**Toxoplasma gondii ATP synthase subunit alpha (TGGT1_204400)**

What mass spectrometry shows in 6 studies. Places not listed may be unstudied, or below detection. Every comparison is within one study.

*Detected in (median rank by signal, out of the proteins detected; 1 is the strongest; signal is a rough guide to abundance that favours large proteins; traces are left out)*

- tachyzoites: #100 of 4400 (3 studies, 57 to 110)
- cultured cells: #220 of 2600 (1 study)

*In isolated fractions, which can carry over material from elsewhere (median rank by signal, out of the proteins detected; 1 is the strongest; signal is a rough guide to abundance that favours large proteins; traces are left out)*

- tachyzoites, cytoskeleton: #69 of 980 (1 study)

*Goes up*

- Toxoplasma gondii infection vs uninfected — cultured human cells — quantified only in infected (n=6)